# Danio rerio coq10b (Coenzyme Q-binding protein COQ10 homolog B, mitochondrial)

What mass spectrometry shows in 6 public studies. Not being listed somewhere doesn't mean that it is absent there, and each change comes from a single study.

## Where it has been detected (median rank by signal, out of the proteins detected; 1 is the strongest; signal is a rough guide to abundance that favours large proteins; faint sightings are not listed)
* ventricle  #880 of 5000 (1 study)
* atrium  #1400 of 5300 (1 study)
* heart  #650 of 1200 (1 study)
* larval trunk  #3100 of 5700 (1 study)
* embryo  #4400 of 7700 (1 study)
* larva  #4100 of 6000 (1 study)

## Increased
* day 14 (stationary phase) vs day 8 (exponential phase) [zebrafish PAC2 embryonic cell line cultured cells]: 1.7x (n=4)
* day 28 (late stationary phase) vs day 4 (early exponential phase) [zebrafish PAC2 embryonic cell line cultured cells]: 3.8x (n=3)
* day 18 (early stationary phase) vs day 7 (mid-exponential phase) [zebrafish PAC2 embryonic cell line cultured cells]: 3.2x (n=3)